PC 33:6

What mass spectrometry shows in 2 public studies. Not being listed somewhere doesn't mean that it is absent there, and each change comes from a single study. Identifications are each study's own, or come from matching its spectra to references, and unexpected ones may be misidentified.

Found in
- skeletal muscle (Danio rerio)  1 study
- mPDAC1 cells (Mus musculus)  1 study
- pancreatic cancer cells (Mus musculus)  1 study

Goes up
- alpha-eleostearic acid (50 uM, 24 h) vs vehicle, in RPMI, in mouse pancreatic ductal adenocarcinoma mPDAC1 cells cultured in RPMI: quantified only in RPMI a-ESA (n=3)
- alpha-eleostearic acid (50 uM, 24 h) vs vehicle, in TIFM, in mouse pancreatic ductal adenocarcinoma mPDAC1 cells cultured in tumor interstitial fluid medium (TIFM): 11000× (n=3)
- alpha-eleostearic acid (50 uM, 24 h) vs vehicle, in TIFM plus arginine, in mouse pancreatic ductal adenocarcinoma mPDAC1 cells cultured in TIFM supplemented with arginine (1.149 mM): 2800× (n=3)
- tung oil-BSA vs fatty acid-free BSA, cells in TIFM, in mouse mPDAC1 pancreatic cancer cells cultured in TIFM (tumor interstitial fluid medium): 500× (n=3)
- lipid-depleted vs lipid-replete serum, in TIFM, in KrasG12D; Trp53-null mouse pancreatic ductal adenocarcinoma cells (mPDAC1) cultured in TIFM: 6.4× (n=3)